# Muscle amino acids in weight-stable pancreatic cancer patients compared with non-cancer patients

Skeletal muscle biopsies taken during surgery were compared between two groups: pancreatic cancer patients who had not lost weight, and patients operated on for other abdominal conditions. The cancer patients were well enough to undergo resection and did not have end-stage disease. Free amino acids were quantified with a targeted LC-MS/MS panel.

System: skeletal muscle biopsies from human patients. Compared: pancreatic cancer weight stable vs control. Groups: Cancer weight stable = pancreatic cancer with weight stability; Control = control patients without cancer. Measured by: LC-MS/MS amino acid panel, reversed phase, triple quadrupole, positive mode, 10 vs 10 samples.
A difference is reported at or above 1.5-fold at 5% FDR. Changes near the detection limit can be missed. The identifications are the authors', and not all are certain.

Of 36 compounds compared, none was higher and 1 lower in “Cancer weight stable” than in “Control”.

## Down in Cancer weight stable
- 3-Methylhistidine: 1.8x, 7/7 agree, q=0.03

3-Methylhistidine passed the test for a difference and is lower in the cancer patients. It forms by methylation of histidine in actin and myosin and is released when these proteins are broken down, so it is often read as a marker of myofibrillar turnover. However, 3-methylhistidine also comes from eating meat, so differences in diet between patients may contribute.